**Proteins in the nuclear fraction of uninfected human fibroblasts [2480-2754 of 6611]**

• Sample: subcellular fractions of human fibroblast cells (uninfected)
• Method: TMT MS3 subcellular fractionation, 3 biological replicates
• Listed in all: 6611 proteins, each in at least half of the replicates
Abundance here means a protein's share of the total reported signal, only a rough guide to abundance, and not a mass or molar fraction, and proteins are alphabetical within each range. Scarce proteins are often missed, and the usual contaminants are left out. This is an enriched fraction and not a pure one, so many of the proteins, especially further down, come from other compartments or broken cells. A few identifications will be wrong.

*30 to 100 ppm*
ABCB7 (Iron-sulfur clusters transporter ABCB7, mitochondrial) [O75027]; ABHD11 (sn-1-specific diacylglycerol lipase ABHD11) [Q8NFV4]; ACADS (Short-chain specific acyl-CoA dehydrogenase, mitochondrial) [P16219]; ACBD3 (Golgi resident protein GCP60) [Q9H3P7]; ACOX3 (Peroxisomal acyl-coenzyme A oxidase 3) [O15254]; AHDC1 (Transcription factor Gibbin) [Q5TGY3]; AIP (AH receptor-interacting protein) [O00170]; AK4 (Adenylate kinase 4, mitochondrial) [P27144]; AKAP12 (A-kinase anchor protein 12) [Q02952]; ALG5 (Dolichyl-phosphate beta-glucosyltransferase) [Q9Y673]; ANKRD11 (Ankyrin repeat domain-containing protein 11) [Q6UB99]; ANP32A (Acidic leucine-rich nuclear phosphoprotein 32 family member A) [P39687]; ANP32E (Acidic leucine-rich nuclear phosphoprotein 32 family member E) [Q9BTT0]; AP1M1 (AP-1 complex subunit mu-1) [Q9BXS5]; AP3M1 (AP-3 complex subunit mu-1) [Q9Y2T2]; ARF6 (ADP-ribosylation factor 6) [P62330]; ARFGEF2 (Brefeldin A-inhibited guanine nucleotide-exchange protein 2) [Q9Y6D5]; ARHGAP10 (Rho GTPase-activating protein 10) [A1A4S6]; ARHGAP22 (Rho GTPase-activating protein 22) [Q7Z5H3]; ARID2 (AT-rich interactive domain-containing protein 2) [Q68CP9]; ARMCX1 (Armadillo repeat-containing X-linked protein 1) [Q9P291].
ARPC4 (Actin-related protein 2/3 complex subunit 4) [P59998]; ASAH1 (Acid ceramidase) [Q13510]; ATF1 (Cyclic AMP-dependent transcription factor ATF-1) [P18846]; ATL1 (Atlastin-1) [Q8WXF7]; ATL2 (Atlastin-2) [Q8NHH9]; B4GALT4 (Beta-1,4-galactosyltransferase 4) [O60513]; BACC1 (BPTF-associated chromatin complex component 1) [Q8IXM2]; BAG3 (BAG family molecular chaperone regulator 3) [O95817]; BAG5 (BAG family molecular chaperone regulator 5) [Q9UL15]; BAG6 (Large proline-rich protein BAG6) [P46379]; BARD1 (BRCA1-associated RING domain protein 1) [Q99728]; BAZ2A (Bromodomain adjacent to zinc finger domain protein 2A) [Q9UIF9]; BCAR1 (Breast cancer anti-estrogen resistance protein 1) [P56945]; BLM (RecQ-like DNA helicase BLM) [P54132]; BMP2K (BMP-2-inducible protein kinase) [Q9NSY1]; BNIP1 (Vesicle transport protein SEC20) [Q12981]; BRD9 (Bromodomain-containing protein 9) [Q9H8M2]; BRPF1 (Peregrin) [P55201]; BZW2 (eIF5-mimic protein 1) [Q9Y6E2]; CAB39 (Calcium-binding protein 39) [Q9Y376]; CASK (Peripheral plasma membrane protein CASK) [O14936].
CCDC12 (Coiled-coil domain-containing protein 12) [Q8WUD4]; CCDC137 (Coiled-coil domain-containing protein 137) [Q6PK04]; CD2BP2 (CD2 antigen cytoplasmic tail-binding protein 2) [O95400]; CD63 (CD63 antigen) [P08962]; CD81 (CD81 antigen) [P60033]; CDCA5 (Sororin) [Q96FF9]; CDKAL1 (Threonylcarbamoyladenosine tRNA methylthiotransferase) [Q5VV42]; CDYL (Chromodomain Y-like protein) [Q9Y232]; CEMIP2 (Cell surface hyaluronidase CEMIP2) [Q9UHN6]; CEP131 (Centrosomal protein of 131 kDa) [Q9UPN4]; CHMP1B (Charged multivesicular body protein 1b) [Q7LBR1]; CHMP2A (Charged multivesicular body protein 2a) [O43633]; CHTOP (Chromatin target of PRMT1 protein) [Q9Y3Y2]; CLPP (ATP-dependent Clp protease proteolytic subunit, mitochondrial) [Q16740]; CNOT3 (CCR4-NOT transcription complex subunit 3) [O75175]; COA7 (Cytochrome c oxidase assembly factor 7) [Q96BR5]; COG2 (Conserved oligomeric Golgi complex subunit 2) [Q14746]; COL2A1 (Collagen alpha-1(II) chain) [P02458]; COPE (Coatomer subunit epsilon) [O14579]; COPS6 (COP9 signalosome complex subunit 6) [Q7L5N1]; COX6C (Cytochrome c oxidase subunit 6C) [P09669].
CPNE3 (Copine-3) [O75131]; CPSF4 (Cleavage and polyadenylation specificity factor subunit 4) [O95639]; CWF19L2 (CWF19-like protein 2) [Q2TBE0]; DBNL (Drebrin-like protein) [Q9UJU6]; DBR1 (Lariat debranching enzyme) [Q9UK59]; DCTN4 (Dynactin subunit 4) [Q9UJW0]; DDRGK1 (DDRGK domain-containing protein 1) [Q96HY6]; DDX20 (Probable ATP-dependent RNA helicase DDX20) [Q9UHI6]; DECR2 (Peroxisomal 2,4-dienoyl-CoA reductase [(3E)-enoyl-CoA-producing]) [Q9NUI1]; DGKA (Diacylglycerol kinase alpha) [P23743]; DHCR7 (7-dehydrocholesterol reductase) [Q9UBM7]; DIABLO (Diablo IAP-binding mitochondrial protein) [Q9NR28]; DICER1 (Endoribonuclease Dicer) [Q9UPY3]; DNAJB4 (DnaJ homolog subfamily B member 4) [Q9UDY4]; DUT (Deoxyuridine 5'-triphosphate nucleotidohydrolase, mitochondrial) [P33316]; DYNLL2 (Dynein light chain 2, cytoplasmic) [Q96FJ2]; DYNLRB1 (Dynein light chain roadblock-type 1) [Q9NP97]; ECHDC1 (Ethylmalonyl-CoA decarboxylase) [Q9NTX5]; EDEM3 (ER degradation-enhancing alpha-mannosidase-like protein 3) [Q9BZQ6]; EIF2B3 (Translation initiation factor eIF2B subunit gamma) [Q9NR50]; ELL (RNA polymerase II elongation factor ELL) [P55199].
ELP1 (Elongator complex protein 1) [O95163]; EMC2 (ER membrane protein complex subunit 2) [Q15006]; EMC3 (ER membrane protein complex subunit 3) [Q9P0I2]; EMC7 (Endoplasmic reticulum membrane protein complex subunit 7) [Q9NPA0]; EMC8 (ER membrane protein complex subunit 8) [O43402]; EML1 (Echinoderm microtubule-associated protein-like 1) [O00423]; ENDOD1 (Endonuclease domain-containing 1 protein) [O94919]; ERCC4 (DNA repair endonuclease XPF) [Q92889]; ERGIC1 (Endoplasmic reticulum-Golgi intermediate compartment protein 1) [Q969X5]; EXOG (Nuclease EXOG, mitochondrial) [Q9Y2C4]; EXTL3 (Exostosin-like 3) [O43909]; FAM111A (Serine protease FAM111A) [Q96PZ2]; FAM114A2 (Protein FAM114A2) [Q9NRY5]; FKBP2 (Peptidyl-prolyl cis-trans isomerase FKBP2) [P26885]; FMR1 (Fragile X messenger ribonucleoprotein 1) [Q06787]; FRYL (Protein furry homolog-like) [O94915]; GALNT1 (Polypeptide N-acetylgalactosaminyltransferase 1) [Q10472]; GALNT5 (Polypeptide N-acetylgalactosaminyltransferase 5) [Q7Z7M9]; GALNT6 (Polypeptide N-acetylgalactosaminyltransferase 6) [Q8NCL4]; GALNT7 (N-acetylgalactosaminyltransferase 7) [Q86SF2]; GIT2 (ARF GTPase-activating protein GIT2) [Q14161].
GLB1 (Beta-galactosidase) [P16278]; GNA13 (Guanine nucleotide-binding protein subunit alpha-13) [Q14344]; GOLGA1 (Golgin subfamily A member 1) [Q92805]; GOLM2 (Protein GOLM2) [Q6P4E1]; GOPC (Golgi-associated PDZ and coiled-coil motif-containing protein) [Q9HD26]; GRWD1 (Glutamate-rich WD repeat-containing protein 1) [Q9BQ67]; GTF2E1 (General transcription factor IIE subunit 1) [P29083]; GTF3C2 (General transcription factor 3C polypeptide 2) [Q8WUA4]; GTPBP10 (GTP-binding protein 10) [A4D1E9]; GTSE1 (G2 and S phase-expressed protein 1) [Q9NYZ3]; H3C15 (Histone H3.2) [Q71DI3]; HABP4 (Intracellular hyaluronan-binding protein 4) [Q5JVS0]; HDGFL3 (Hepatoma-derived growth factor-related protein 3) [Q9Y3E1]; HIP1R (Huntingtin-interacting protein 1-related protein) [O75146]; HM13 (Signal peptide peptidase) [Q8TCT9]; HMGN2 (Non-histone chromosomal protein HMG-17) [P05204]; HPF1 (Histone PARylation factor 1) [Q9NWY4]; HSPA14 (Heat shock 70 kDa protein 14) [Q0VDF9]; HTATIP2 (Protein HTATIP2) [Q9BUP3]; IGFBP7 (Insulin-like growth factor-binding protein 7) [Q16270]; INTS14 (Integrator complex subunit 14) [Q96SY0].
ITGB5 (Integrin beta-5) [P18084]; KANK1 (KN motif and ankyrin repeat domain-containing protein 1) [Q14678]; KDM1B (Lysine-specific histone demethylase 2) [Q8NB78]; KIF15 (Kinesin-like protein KIF15) [Q9NS87]; KIF1B (Kinesin-like protein KIF1B) [O60333]; KNTC1 (Kinetochore-associated protein 1) [P50748]; KPNA3 (Importin subunit alpha-4) [O00505]; KPNA6 (Importin subunit alpha-7) [O60684]; LARP4B (La-related protein 4B) [Q92615]; LEO1 (RNA polymerase-associated protein LEO1) [Q8WVC0]; LIMS2 (LIM and senescent cell antigen-like-containing domain protein 2) [Q7Z4I7]; LLPH (Protein LLP homolog) [Q9BRT6]; LONP2 (Lon protease homolog 2, peroxisomal) [Q86WA8]; LOX (Protein-lysine 6-oxidase) [P28300]; LRRC40 (Leucine-rich repeat-containing protein 40) [Q9H9A6]; LRRC8D (Volume-regulated anion channel subunit LRRC8D) [Q7L1W4]; LYN (Tyrosine-protein kinase Lyn) [P07948]; MAN1B1 (Endoplasmic reticulum mannosyl-oligosaccharide 1,2-alpha-mannosidase) [Q9UKM7]; MAP2K2 (Dual specificity mitogen-activated protein kinase kinase 2) [P36507]; MAP3K20 (Mitogen-activated protein kinase kinase kinase 20) [Q9NYL2]; MAP4K5 (Mitogen-activated protein kinase kinase kinase kinase 5) [Q9Y4K4].
MARK2 (Serine/threonine-protein kinase MARK2) [Q7KZI7]; MCMBP (Mini-chromosome maintenance complex-binding protein) [Q9BTE3]; MICALL2 (MICAL-like protein 2) [Q8IY33]; MIDEAS (Mitotic deacetylase-associated SANT domain protein) [Q6PJG2]; MINK1 (Misshapen-like kinase 1) [Q8N4C8]; MRPL13 (Large ribosomal subunit protein uL13m) [Q9BYD1]; MRPL22 (Large ribosomal subunit protein uL22m) [Q9NWU5]; MRPL28 (Large ribosomal subunit protein bL28m) [Q13084]; MRPS18B (Small ribosomal subunit protein mS40) [Q9Y676]; MTPAP (Poly(A) RNA polymerase, mitochondrial) [Q9NVV4]; MXRA7 (Matrix-remodeling-associated protein 7) [P84157]; MYCBP (c-Myc-binding protein) [Q99417]; NAB2 (NGFI-A-binding protein 2) [Q15742]; NAPG (Gamma-soluble NSF attachment protein) [Q99747]; NAV3 (Neuron navigator 3) [Q8IVL0]; NDUFA7 (NADH dehydrogenase [ubiquinone] 1 alpha subcomplex subunit 7) [O95182]; NEDD1 (Protein NEDD1) [Q8NHV4]; NEMF (Ribosome quality control complex subunit NEMF) [O60524]; NFKB1 (Nuclear factor NF-kappa-B p105 subunit) [P19838]; NFYC (Nuclear transcription factor Y subunit gamma) [Q13952]; NIBAN1 (Protein Niban 1) [Q9BZQ8].
NLN (Neurolysin, mitochondrial) [Q9BYT8]; NMT2 (Glycylpeptide N-tetradecanoyltransferase 2) [O60551]; NT5C3A (Cytosolic 5'-nucleotidase 3A) [Q9H0P0]; NUDCD1 (NudC domain-containing protein 1) [Q96RS6]; ODF2 (Outer dense fiber protein 2) [Q5BJF6]; OSBP (Oxysterol-binding protein 1) [P22059]; PAK4 (Serine/threonine-protein kinase PAK 4) [O96013]; PCGF2 (Polycomb group RING finger protein 2) [P35227]; PCYT1A (Choline-phosphate cytidylyltransferase A) [P49585]; PDGFRA (Platelet-derived growth factor receptor alpha) [P16234]; PDP1 ([Pyruvate dehydrogenase [acetyl-transferring]]-phosphatase 1, mitochondrial) [Q9P0J1]; PELO (Protein pelota homolog) [Q9BRX2]; PFKM (ATP-dependent 6-phosphofructokinase, muscle type) [P08237]; PGK2 (Phosphoglycerate kinase 2) [P07205]; PGM3 (Phosphoacetylglucosamine mutase) [O95394]; PI4K2A (Phosphatidylinositol 4-kinase type 2-alpha) [Q9BTU6]; PIGT (GPI-anchor transamidase component PIGT) [Q969N2]; PIP4K2B (Phosphatidylinositol 5-phosphate 4-kinase type-2 beta) [P78356]; PITPNB (Phosphatidylinositol transfer protein beta isoform) [P48739]; PLXND1 (Plexin-D1) [Q9Y4D7]; PNISR (Arginine/serine-rich protein PNISR) [Q8TF01].
POLD3 (DNA polymerase delta subunit 3) [Q15054]; POLR2G (DNA-directed RNA polymerase II subunit RPB7) [P62487]; PPP2R5D (Serine/threonine-protein phosphatase 2A 56 kDa regulatory subunit delta isoform) [Q14738]; PRKAR1A (cAMP-dependent protein kinase type I-alpha regulatory subunit) [P10644]; PSMB3 (Proteasome subunit beta type-3) [P49720]; PSMD5 (26S proteasome non-ATPase regulatory subunit 5) [Q16401]; PTBP2 (Polypyrimidine tract-binding protein 2) [Q9UKA9]; PTK2 (Focal adhesion kinase 1) [Q05397]; PTPN2 (Tyrosine-protein phosphatase non-receptor type 2) [P17706]; PUS1 (Pseudouridylate synthase 1 homolog) [Q9Y606]; PXN (Paxillin) [P49023]; Q6ZSR9 (Uncharacterized protein FLJ45252); QRSL1 (Glutamyl-tRNA(Gln) amidotransferase subunit A, mitochondrial) [Q9H0R6]; RAB10 (Ras-related protein Rab-10) [P61026]; RAB2B (Ras-related protein Rab-2B) [Q8WUD1]; RAB3B (Ras-related protein Rab-3B) [P20337]; RAB5B (Ras-related protein Rab-5B) [P61020]; RAD23B (UV excision repair protein RAD23 homolog B) [P54727]; RAP1B (Ras-related protein Rap-1b) [P61224]; RASA4 (Ras GTPase-activating protein 4) [O43374]; RASAL2 (Ras GTPase-activating protein nGAP) [Q9UJF2].
RETSAT (All-trans-retinol 13,14-reductase) [Q6NUM9]; RHOB (Rho-related GTP-binding protein RhoB) [P62745]; RNASEH2A (Ribonuclease H2 subunit A) [O75792]; RPP40 (Ribonuclease P protein subunit p40) [O75818]; RPRD1B (Regulation of nuclear pre-mRNA domain-containing protein 1B) [Q9NQG5]; RPS27 (Small ribosomal subunit protein eS27) [P42677]; RSRC2 (Arginine/serine-rich coiled-coil protein 2) [Q7L4I2]; RTCA (RNA 3'-terminal phosphate cyclase) [O00442]; RUFY1 (RUN and FYVE domain-containing protein 1) [Q96T51]; SARS2 (Serine--tRNA ligase, mitochondrial) [Q9NP81]; SCARF2 (Scavenger receptor class F member 2) [Q96GP6]; SCUBE3 (Signal peptide, CUB and EGF-like domain-containing protein 3) [Q8IX30]; SCYL2 (SCY1-like protein 2) [Q6P3W7]; SEC24A (Protein transport protein Sec24A) [O95486]; SIRT1 (NAD-dependent protein deacetylase sirtuin-1) [Q96EB6]; SLC12A2 (Solute carrier family 12 member 2) [P55011]; SLC16A3 (Monocarboxylate transporter 4) [O15427]; SLC4A2 (Anion exchange protein 2) [P04920]; SMARCAL1 (SWI/SNF-related matrix-associated actin-dependent regulator of chromatin subfamily A-like protein 1) [Q9NZC9]; SMURF2 (E3 ubiquitin-protein ligase SMURF2) [Q9HAU4]; SNX2 (Sorting nexin-2) [O60749].
SPART (Spartin) [Q8N0X7]; SPATS2 (Spermatogenesis-associated serine-rich protein 2) [Q86XZ4]; SQLE (Squalene monooxygenase) [Q14534]; SRGAP1 (SLIT-ROBO Rho GTPase-activating protein 1) [Q7Z6B7]; SSR4 (Translocon-associated protein subunit delta) [P51571]; STAM (Signal transducing adapter molecule 1) [Q92783]; STAU2 (Double-stranded RNA-binding protein Staufen homolog 2) [Q9NUL3]; STUB1 (E3 ubiquitin-protein ligase CHIP) [Q9UNE7]; STX18 (Syntaxin-18) [Q9P2W9]; SUGT1 (Protein SGT1 homolog) [Q9Y2Z0]; SUMF1 (Formylglycine-generating enzyme) [Q8NBK3]; TACC2 (Transforming acidic coiled-coil-containing protein 2) [O95359]; TAF4 (Transcription initiation factor TFIID subunit 4) [O00268]; TANC1 (Protein TANC1) [Q9C0D5]; TAOK2 (Serine/threonine-protein kinase TAO2) [Q9UL54]; TBC1D23 (TBC1 domain family member 23) [Q9NUY8]; TBRG4 (FAST kinase domain-containing protein 4) [Q969Z0]; TCEA3 (Transcription elongation factor A protein 3) [O75764]; TCF12 (Transcription factor 12) [Q99081]; TGFBI (Transforming growth factor-beta-induced protein ig-h3) [Q15582]; THY1 (Thy-1 membrane glycoprotein) [P04216].
TIMM13 (Mitochondrial import inner membrane translocase subunit Tim13) [Q9Y5L4]; TLK1 (Serine/threonine-protein kinase tousled-like 1) [Q9UKI8]; TMX2 (Thioredoxin-related transmembrane protein 2) [Q9Y320]; TMX4 (Thioredoxin-related transmembrane protein 4) [Q9H1E5]; TOP3A (DNA topoisomerase 3-alpha) [Q13472]; TRIM4 (E3 ubiquitin-protein ligase TRIM4) [Q9C037]; TSG101 (Tumor susceptibility gene 101 protein) [Q99816]; TSNAX (Translin-associated protein X) [Q99598]; TTK (Dual specificity protein kinase TTK) [P33981]; TXN2 (Thioredoxin, mitochondrial) [Q99757]; UBE2N (Ubiquitin-conjugating enzyme E2 N) [P61088]; UBE3A (Ubiquitin-protein ligase E3A) [Q05086]; USP13 (Ubiquitin carboxyl-terminal hydrolase 13) [Q92995]; VPS16 (Vacuolar protein sorting-associated protein 16 homolog) [Q9H269]; VPS50 (Syndetin) [Q96JG6]; WAC (WW domain-containing adapter protein with coiled-coil) [Q9BTA9]; WASHC4 (WASH complex subunit 4) [Q2M389]; WASL (Actin nucleation-promoting factor WASL) [O00401]; WNK1 (Serine/threonine-protein kinase WNK1) [Q9H4A3]; YARS2 (Tyrosine--tRNA ligase, mitochondrial) [Q9Y2Z4]; ZHX3 (Zinc fingers and homeoboxes protein 3) [Q9H4I2].
ZNF512B (Zinc finger protein 512B) [Q96KM6]; ZNF800 (Zinc finger protein 800) [Q2TB10].